# At1g80720 (At1g80720), Arabidopsis thaliana

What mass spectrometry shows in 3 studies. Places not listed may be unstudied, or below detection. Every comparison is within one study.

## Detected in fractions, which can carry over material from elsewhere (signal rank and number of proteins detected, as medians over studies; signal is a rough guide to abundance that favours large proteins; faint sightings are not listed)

cell suspension culture, soluble fraction — no. 1500 of 6000 (1 study)

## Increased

150 mM NaCl for 2 days vs untreated, in Col-0 [seedlings of Arabidopsis thaliana Col-0]: quantified only in Col-0 salt (n=3)
nitrogen starvation vs control with nitrogen [Arabidopsis thaliana Col-0 plants]: 1.9-fold (n=4)